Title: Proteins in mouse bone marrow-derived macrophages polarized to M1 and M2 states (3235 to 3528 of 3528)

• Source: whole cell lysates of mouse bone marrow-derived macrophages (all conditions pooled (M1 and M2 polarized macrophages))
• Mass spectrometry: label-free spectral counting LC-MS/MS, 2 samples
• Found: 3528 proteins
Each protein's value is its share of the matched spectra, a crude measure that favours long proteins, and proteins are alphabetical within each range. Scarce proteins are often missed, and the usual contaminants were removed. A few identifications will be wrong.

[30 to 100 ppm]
2310022A10Rik (Uncharacterized protein C19orf47 homolog) [G5E8E3]; Aamp (Angio-associated migratory cell protein) [J3QN89]; Acot11 (Acyl-coenzyme A thioesterase 11) [Q8VHQ9]; Acox1 (Peroxisomal acyl-coenzyme A oxidase 1) [Q9R0H0]; Acsl3 (Fatty acid CoA ligase Acsl3) [Q9CZW4]; Acy1 (Aminoacylase-1) [Q99JW2]; Afg2a (ATPase family gene 2 protein homolog A) [Q3UMC0]; Agpat4 (1-acyl-sn-glycerol-3-phosphate acyltransferase delta) [Q8K4X7]; Ak1 (Adenylate kinase isoenzyme 1) [Q9R0Y5]; Alg2 (Alpha-1,3/1,6-mannosyltransferase ALG2) [Q9DBE8]; Ankmy2 (Ankyrin repeat and MYND domain-containing protein 2) [Q3TPE9]; Arf2 (ADP-ribosylation factor 2) [Q8BSL7]; Arln (Sarcoplasmic/endoplasmic reticulum calcium ATPase regulator ARLN) [Q99M08]; Arpin (Arpin) [Q9D0A3]; Ash2l (Set1/Ash2 histone methyltransferase complex subunit ASH2) [Q91X20]; Atp13a2 (Polyamine-transporting ATPase 13A2) [Q9CTG6]; Aup1 (Lipid droplet-regulating VLDL assembly factor AUP1) [P70295]; Aven (Cell death regulator Aven) [Q9D9K3]; Bach1 (Transcription regulator protein BACH1) [P97302]; Bcl2l1 (Bcl-2-like protein 1) [Q64373]; Bet1 (BET1 homolog) [O35623]; Bloc1s5 (Biogenesis of lysosome-related organelles complex 1 subunit 5) [Q8R015]; Bptf (Bromodomain PHD finger transcription factor) [A2A654]; Bst1 (ADP-ribosyl cyclase/cyclic ADP-ribose hydrolase 2) [Q64277]; Btf3l4 (Transcription factor BTF3 homolog 4) [Q9CQH7].
Bysl (Bystin) [O54825]; C9orf72 (Guanine nucleotide exchange factor C9orf72 homolog) [Q6DFW0]; Casp4 (Caspase-4) [P70343]; Cc2d1a (Coiled-coil and C2 domain-containing protein 1A) [Q8K1A6]; Ccdc25 (Coiled-coil domain-containing protein 25) [Q78PG9]; Ccs (Copper chaperone for superoxide dismutase) [Q9WU84]; Cd86 (T-lymphocyte activation antigen CD86) [P42082]; Cdc42ep4 (Cdc42 effector protein 4) [Q9JM96]; Cdc42se2 (CDC42 small effector protein 2) [Q8BGH7]; Cdk9 (Cyclin-dependent kinase 9) [Q99J95]; Celf1 (CUGBP Elav-like family member 1) [P28659]; Cers5 (Ceramide synthase 5) [Q9D6K9]; Chchd6 (MICOS complex subunit Mic25) [Q91VN4]; Chkb (Choline/ethanolamine kinase) [O55229]; Chm (Rab proteins geranylgeranyltransferase component A 1) [Q9QXG2]; Chmp1a (Charged multivesicular body protein 1a) [Q921W0]; Cic (Protein capicua homolog) [Q924A2]; Cln3 (Battenin) [Q61124]; Cmtm6 (CKLF-like MARVEL transmembrane domain-containing protein 6) [Q9CZ69]; Coa3 (Cytochrome c oxidase assembly factor 3 homolog, mitochondrial) [Q9D2R6]; Cog3 (Conserved oligomeric Golgi complex subunit 3) [Q8CI04]; Cpped1 (Serine/threonine-protein phosphatase CPPED1) [Q8BFS6]; Cr1l (Complement component receptor 1-like protein) [Q64735]; Cryz (Quinone oxidoreductase) [P47199]; Csf1r (Macrophage colony-stimulating factor 1 receptor) [P09581].
Ctnnd2 (Catenin delta-2) [O35927]; Custos (Protein CUSTOS) [Q3UY34]; Cyfip2 (Cytoplasmic FMR1-interacting protein 2) [Q5SQX6]; Cyp4f16 (Cytochrome P450 CYP4F16) [Q99N17]; Ddx18 (ATP-dependent RNA helicase DDX18) [Q8K363]; Ddx20 (Probable ATP-dependent RNA helicase DDX20) [Q9JJY4]; Dhcr7 (7-dehydrocholesterol reductase) [O88455]; Dhdh (Trans-1,2-dihydrobenzene-1,2-diol dehydrogenase) [Q9DBB8]; Dhrs7b (Dehydrogenase/reductase SDR family member 7B) [Q99J47]; Dmd (Dystrophin) [P11531]; Dnajc5 (DnaJ homolog subfamily C member 5) [P60904]; Dnm3 (Dynamin-3) [Q8BZ98]; Dnph1 (5-hydroxymethyl-dUMP N-hydrolase) [Q80VJ3]; Dock4 (Dedicator of cytokinesis protein 4) [P59764]; Dolpp1 (Dolichyldiphosphatase 1) [Q9JMF7]; Dop1b (Protein DOP1B) [Q3UHQ6]; Dtd2 (D-aminoacyl-tRNA deacylase 2) [Q8BHA3]; Ear6 (Ear6 protein) [Q923L7]; Eef1e1 (Eukaryotic translation elongation factor 1 epsilon-1) [Q9D1M4]; Eefsec (Selenocysteine-specific elongation factor) [Q9JHW4]; Ell (RNA polymerase II elongation factor ELL) [O08856]; Eny2 (Transcription and mRNA export factor ENY2) [Q9JIX0]; Etv6 (Transcription factor ETV6) [P97360]; Exoc6b (Exocyst complex component 6B) [A6H5Z3]; Exosc1 (Exosome complex component CSL4) [Q9DAA6].
Exosc2 (Exosome complex component RRP4) [Q8VBV3]; Exosc7 (Exosome complex exonuclease RRP42) [Q9D0M0]; F8a1 (40-kDa huntingtin-associated protein) [Q00558]; Fah (Fumarylacetoacetase) [P35505]; Fam20b (Glycosaminoglycan xylosylkinase) [Q8VCS3]; Fam98a (Protein FAM98A) [Q3TJZ6]; Fau (Ubiquitin-like FUBI-ribosomal protein eS30 fusion protein) [P62862]; Fbxo6 (F-box only protein 6) [Q9QZN4]; Fchsd2 (F-BAR and double SH3 domains protein 2) [Q3USJ8]; Fmnl2 (Formin-like protein 2) [A2APV2]; Fnbp1l (Formin-binding protein 1-like) [Q8K012]; Fnbp4 (Formin-binding protein 4) [Q6ZQ03]; Folr2 (Folate receptor beta) [Q05685]; Galc (Galactocerebrosidase) [P54818]; Gga2 (ADP-ribosylation factor-binding protein GGA2) [Q6P5E6]; Gga3 (ADP-ribosylation factor-binding protein GGA3) [Q8BMI3]; Gm61593 (Laidx) [A0A6B9UF22]; Golga7 (Golgin subfamily A member 7) [Q91W53]; Golim4 (Golgi integral membrane protein 4) [Q8BXA1]; Gpr84 (G-protein coupled receptor 84) [Q8CIM5]; GRK6 (G protein-coupled receptor kinase) [O70296]; Gxylt1 (Glucoside xylosyltransferase 1) [Q3UHH8]; Hbs1l (HBS1-like protein) [Q69ZS7]; Hdac2 (Histone deacetylase 2) [P70288]; Hmgn2 (Non-histone chromosomal protein HMG-17) [P09602].
Hps5 (BLOC-2 complex member HPS5) [P59438]; Hsd17b8 ((3R)-3-hydroxyacyl-CoA dehydrogenase) [P50171]; Hsdl1 (Inactive hydroxysteroid dehydrogenase-like protein 1) [Q8BTX9]; Ifitm2 (Interferon-induced transmembrane protein 2) [Q99J93]; Ift22 (Intraflagellar transport protein 22 homolog) [Q9DAI2]; Inpp4a (Inositol polyphosphate-4-phosphatase type I A) [Q9EPW0]; Inpp5b (Type II inositol 1,4,5-trisphosphate 5-phosphatase) [Q8K337]; Inpp5f (Phosphatidylinositide phosphatase SAC2) [Q8CDA1]; Ireb2 (Iron-responsive element-binding protein 2) [Q811J3]; Isg20 (Interferon-stimulated gene 20 kDa protein) [Q9JL16]; Itpkb (Kinase) [B2RXC2]; Kctd12b (Potassium channel tetramerisation domain containing 12b) [Q8C7J6]; Kdm3b (Lysine-specific demethylase 3B) [Q6ZPY7]; Keap1 (Kelch-like ECH-associated protein 1) [Q9Z2X8]; Kif16b (Kinesin-like protein KIF16B) [B1AVY7]; Kif1c (Kinesin-like protein KIF1C) [O35071]; Kif2a (Kinesin-like protein KIF2A) [P28740]; Kifap3 (Kinesin-associated protein 3) [P70188]; Klhdc4 (Kelch domain-containing protein 4) [Q921I2]; Kntc1 (Kinetochore-associated protein 1) [Q8C3Y4]; Lair1 (Leukocyte-associated immunoglobulin-like receptor 1) [Q8BG84]; Lat2 (Linker for activation of T-cells family member 2) [Q9JHL0]; Ldah (Lipid droplet-associated hydrolase) [Q8BVA5]; Lipt2 (Octanoyl-[acyl-carrier-protein]:protein N-octanoyltransferase LIPT2, mitochondrial) [Q9D009]; Lmf2 (Lipase maturation factor 2) [Q8C3X8].
Lpcat1 (Lysophosphatidylcholine acyltransferase 1) [Q3TFD2]; Lsm7 (U6 snRNA-associated Sm-like protein LSm7) [Q9CQQ8]; Lyar (Cell growth-regulating nucleolar protein) [Q08288]; Map2k2 (Dual specificity mitogen-activated protein kinase kinase 2) [Q63932]; Marchf5 (E3 ubiquitin-protein ligase MARCHF5) [Q3KNM2]; Mccc1 (Methylcrotonoyl-CoA carboxylase subunit alpha, mitochondrial) [Q99MR8]; Mcf2l (Guanine nucleotide exchange factor DBS) [Q64096]; Mettl26 (Methyltransferase-like 26) [Q9DCS2]; Micu1 (Calcium uptake protein 1, mitochondrial) [Q8VCX5]; Mindy3 (Ubiquitin carboxyl-terminal hydrolase MINDY-3) [Q9CV28]; Mob2 (MOB kinase activator 2) [Q8VI63]; Mrpl13 (Large ribosomal subunit protein uL13m) [Q9D1P0]; Mrps15 (Small ribosomal subunit protein uS15m) [Q9DC71]; Mrps18a (Large ribosomal subunit protein mL66) [Q99N85]; Mrps18b (Small ribosomal subunit protein mS40) [Q99N84]; Mrps26 (Small ribosomal subunit protein mS26) [Q80ZS3]; Mrto4 (mRNA turnover protein 4 homolog) [Q9D0I8]; Mta1 (Metastasis-associated protein MTA1) [Q8K4B0]; Mtatp8 (ATP synthase F(0) complex subunit 8) [P03930]; Mtmr14 (Phosphatidylinositol-3,5-bisphosphate 3-phosphatase MTMR14) [Q8VEL2]; Mtor (Serine/threonine-protein kinase mTOR) [Q9JLN9]; Mtpap (Poly(A) RNA polymerase, mitochondrial) [Q9D0D3]; Mvb12a (Multivesicular body subunit 12A) [Q78HU3]; Napsa (Napsin-A) [O09043]; Ncapd2 (Condensin complex subunit 1) [Q8K2Z4].
Ncdn (Neurochondrin) [Q9Z0E0]; Ncoa3 (Nuclear receptor coactivator 3) [O09000]; Ndufa11 (NADH dehydrogenase [ubiquinone] 1 alpha subcomplex subunit 11) [Q9D8B4]; Ndufa5 (NADH dehydrogenase [ubiquinone] 1 alpha subcomplex subunit 5) [Q9CPP6]; Ndufb7 (NADH dehydrogenase [ubiquinone] 1 beta subcomplex subunit 7) [Q9CR61]; Ndufs4 (NADH dehydrogenase [ubiquinone] iron-sulfur protein 4, mitochondrial) [Q9CXZ1]; Ndufs5 (NADH dehydrogenase [ubiquinone] iron-sulfur protein 5) [Q99LY9]; Nelfcd (Negative elongation factor D) [Q922L6]; Neu1 (Sialidase-1) [O35657]; Nhp2 (H/ACA ribonucleoprotein complex subunit 2) [Q9CRB2]; Nif3l1 (NIF3-like protein 1) [Q9EQ80]; Nip7 (60S ribosome subunit biogenesis protein NIP7 homolog) [Q9CXK8]; Npl (N-acetylneuraminate lyase) [Q9DCJ9]; Nsd3 (Histone-lysine N-methyltransferase NSD3) [Q6P2L6]; Nudcd3 (NudC domain-containing protein 3) [Q8R1N4]; Nup37 (Nucleoporin Nup37) [Q9CWU9]; Otud6b (Deubiquitinase OTUD6B) [Q8K2H2]; Oxsm (3-oxoacyl-[acyl-carrier-protein] synthase, mitochondrial) [Q9D404]; Pabpc4 (Polyadenylate-binding protein) [Q99LF8]; Pak1ip1 (p21-activated protein kinase-interacting protein 1) [Q9DCE5]; Pask (PAS domain-containing serine/threonine-protein kinase) [Q8CEE6]; Pcmtd1 (Protein-L-isoaspartate O-methyltransferase domain-containing protein 1) [P59913]; Pcp4l1 (Purkinje cell protein 4-like protein 1) [Q6W8Q3]; Pctp (Phosphatidylcholine transfer protein) [P53808]; Pdcd11 (Protein RRP5 homolog) [Q6NS46].
Pfkfb3 (6-phosphofructo-2-kinase/fructose-2, 6-biphosphatase 3 splice variant 2) [A7UAK5]; Pgam5 (Serine/threonine-protein phosphatase PGAM5, mitochondrial) [Q8BX10]; Phax (Phosphorylated adapter RNA export protein) [Q9JJT9]; Phf11b (PHD finger protein 11-like) [B4XVQ1]; Pid1 (PTB-containing, cubilin and LRP1-interacting protein) [Q3UBG2]; Pigt (GPI-anchor transamidase component PIGT) [Q8BXQ2]; Pik3cd (Phosphatidylinositol 4,5-bisphosphate 3-kinase catalytic subunit delta isoform) [O35904]; Pik3r5 (Phosphoinositide 3-kinase regulatory subunit 5) [Q5SW28]; Pikfyve (1-phosphatidylinositol 3-phosphate 5-kinase) [Q9Z1T6]; Pip4k2b (Phosphatidylinositol 5-phosphate 4-kinase type-2 beta) [Q80XI4]; Pip4p1 (Type 1 phosphatidylinositol 4,5-bisphosphate 4-phosphatase) [Q3TWL2]; Pip4p2 (Type 2 phosphatidylinositol 4,5-bisphosphate 4-phosphatase) [Q9CZX7]; Plxnd1 (Plexin-D1) [Q3UH93]; Pofut2 (GDP-fucose protein O-fucosyltransferase 2) [Q8VHI3]; Poglut2 (Protein O-glucosyltransferase 2) [Q9JHP7]; Pole3 (DNA polymerase epsilon subunit 3) [Q9JKP7]; Polr2d (DNA-directed RNA polymerase II subunit RPB4) [Q9D7M8]; Polr2l (DNA-directed RNA polymerases I, II, and III subunit RPABC5) [P62876]; Pou2f1 (POU domain, class 2, transcription factor 1) [P25425]; Ppig (Peptidyl-prolyl cis-trans isomerase G) [A2AR02]; Ppp2r5e (Serine/threonine-protein phosphatase 2A 56 kDa regulatory subunit epsilon isoform) [Q61151]; Prkab1 (5'-AMP-activated protein kinase subunit beta-1) [Q9R078]; Procr (Endothelial protein C receptor) [Q64695]; Prp4k (Serine/threonine-protein kinase PRP4 homolog) [Q61136]; Psd3 (PH and SEC7 domain-containing protein 3) [Q2PFD7].
Psmf1 (Proteasome inhibitor PI31 subunit) [Q8BHL8]; Psmg2 (Proteasome assembly chaperone 2) [Q9EST4]; Psmg4 (Proteasome assembly chaperone 4) [P0C7N9]; Ptcd3 (Small ribosomal subunit protein mS39) [Q14C51]; Ptpn9 (Tyrosine-protein phosphatase non-receptor type 9) [O35239]; Pxk (PX domain-containing protein kinase-like protein) [Q8BX57]; Pycr3 (Pyrroline-5-carboxylate reductase 3) [Q9DCC4]; Q8WUR0 (Protein C19orf12 homolog); Rabggtb (Geranylgeranyl transferase type-2 subunit beta) [P53612]; Rbbp5 (Retinoblastoma-binding protein 5) [Q8BX09]; Rbbp6 (E3 ubiquitin-protein ligase RBBP6) [P97868]; Rcor1 (REST corepressor 1) [Q8CFE3]; Rhob (Rho-related GTP-binding protein RhoB) [P62746]; Riok3 (Serine/threonine-protein kinase RIO3) [Q9DBU3]; Riox2 (Ribosomal oxygenase 2) [Q8CD15]; Rnf149 (E3 ubiquitin-protein ligase RNF149) [Q3U2C5]; Rrp9 (U3 small nucleolar RNA-interacting protein 2) [Q91WM3]; Rwdd1 (RWD domain-containing protein 1) [Q9CQK7]; Sco1 (Protein SCO1 homolog, mitochondrial) [Q5SUC9]; Sdhaf2 (Succinate dehydrogenase assembly factor 2, mitochondrial) [Q8C6I2]; Selenot (Thioredoxin reductase-like selenoprotein T) [P62342]; Sestd1 (SEC14 domain and spectrin repeat-containing protein 1) [Q80UK0]; Sh2b2 (SH2B adapter protein 2) [Q9JID9]; Sh3bgrl2 (SH3 domain-binding glutamic acid-rich-like protein 2) [Q8BG73]; Shank1 (SH3 and multiple ankyrin repeat domains protein 1) [D3YZU1].
Slamf1 (Signaling lymphocytic activation molecule) [Q9QUM4]; Slc27a4 (Long-chain fatty acid transport protein 4) [Q91VE0]; Slc30a7 (Zinc transporter 7) [Q9JKN1]; Slc31a1 (High affinity copper uptake protein 1) [Q8K211]; Slc38a9 (Neutral amino acid transporter 9) [Q8BGD6]; Slc48a1 (Heme transporter HRG1) [Q9D8M3]; Slc4a2 (Anion exchange protein 2) [P13808]; Slc66a3 (Solute carrier family 66 member 3) [Q8C6U2]; Slc7a1 (High affinity cationic amino acid transporter 1) [Q09143]; Slc9a1 (Sodium/hydrogen exchanger 1) [Q61165]; Slc9a9 (Sodium/hydrogen exchanger 9) [Q8BZ00]; Smndc1 (Survival of motor neuron-related-splicing factor 30) [Q8BGT7]; Smpdl3b (Acid sphingomyelinase-like phosphodiesterase 3b) [P58242]; Sp1 (Transcription factor Sp1) [O89090]; Srd5a3 (Polyprenal reductase) [Q9WUP4]; Ssu72 (RNA polymerase II subunit A C-terminal domain phosphatase SSU72) [Q9CY97]; Stub1 (E3 ubiquitin-protein ligase CHIP) [Q9WUD1]; Stx16 (Syntaxin-16) [Q8BVI5]; Sun1 (SUN domain-containing protein 1) [Q9D666]; Svil (Supervillin) [Q8K4L3]; Taco1 (Translational activator of cytochrome c oxidase 1) [Q8K0Z7]; Taok1 (Serine/threonine-protein kinase TAO1) [Q5F2E8]; Tax1bp1 (Tax1-binding protein 1 homolog) [Q3UKC1]; Tbc1d1 (TBC1 domain family member 1) [Q60949]; Tbc1d2b (TBC1 domain family member 2B) [Q3U0J8].
Tbc1d4 (TBC1 domain family member 4) [Q8BYJ6]; Tbl3 (Transducin beta-like protein 3) [Q8C4J7]; Tfam (Transcription factor A, mitochondrial) [P40630]; Thoc7 (THO complex subunit 7 homolog) [Q7TMY4]; Tigar (Fructose-2,6-bisphosphatase TIGAR) [Q8BZA9]; Tm6sf1 (Transmembrane 6 superfamily member 1) [P58749]; Tmco1 (Calcium load-activated calcium channel) [Q921L3]; Tor1a (Torsin-1A) [Q9ER39]; Tpm1 (Tropomyosin alpha-1 chain) [P58771]; Trappc13 (Trafficking protein particle complex subunit 13) [Q3TIR1]; Trim12c (Tripartite motif-containing 12C) [D3Z3L3]; Trmt112 (Multifunctional methyltransferase subunit TRM112-like protein) [Q9DCG9]; Tsc22d4 (TSC22 domain family protein 4) [Q9EQN3]; Tspan31 (Tetraspanin-31) [Q9CQ88]; Tubgcp2 (Gamma-tubulin complex component 2) [Q921G8]; Txndc15 (Thioredoxin domain-containing protein 15) [Q6P6J9]; Ubac1 (Ubiquitin-associated domain-containing protein 1) [Q8VDI7]; Ubap1 (Ubiquitin-associated protein 1) [Q8BH48]; Ubash3b (Ubiquitin-associated and SH3 domain-containing protein B) [Q8BGG7]; Ube2o ((E3-independent) E2 ubiquitin-conjugating enzyme UBE2O) [Q6ZPJ3]; Ubfd1 (Ubiquitin domain-containing protein UBFD1) [Q78JW9]; Ubl5 (Ubiquitin-like protein 5) [Q9EPV8]; Ublcp1 (Ubiquitin-like domain-containing CTD phosphatase 1) [Q8BGR9]; Uri1 (Unconventional prefoldin RPB5 interactor) [Q3TLD5]; Utp18 (U3 small nucleolar RNA-associated protein 18 homolog) [Q5SSI6].
Virma (Protein virilizer homolog) [A2AIV2]; Vkorc1 (Vitamin K epoxide reductase complex subunit 1) [Q9CRC0]; Vps51 (Vacuolar protein sorting-associated protein 51 homolog) [Q3UVL4]; Wac (WW domain-containing adapter protein with coiled-coil) [Q924H7]; Wasl (Actin nucleation-promoting factor WASL) [Q91YD9]; Wbp4 (WW domain-binding protein 4) [Q61048]; Wdr7 (WD repeat-containing protein 7) [Q920I9]; Wdr75 (WD repeat-containing protein 75) [Q3U821]; Xpnpep3 (Xaa-Pro aminopeptidase 3) [B7ZMP1]; Ybx3 (Y-box-binding protein 3) [Q9JKB3]; Yipf3 (Protein YIPF3) [Q3UDR8]; Ylpm1 (YLP motif-containing protein 1) [Q9R0I7]; Ypel5 (Protein yippee-like 5) [P62700]; Yy1 (Transcriptional repressor protein YY1) [Q00899]; Zfpl1 (Zinc finger protein-like 1) [Q9DB43]; Zmat2 (Zinc finger matrin-type protein 2) [Q9CPW7]; Znf622 (Cytoplasmic 60S subunit biogenesis factor ZNF622) [Q91VY9]; Znf638 (Zinc finger protein 638) [Q61464]; Znf800 (Zinc finger protein 800) [Q0VEE6].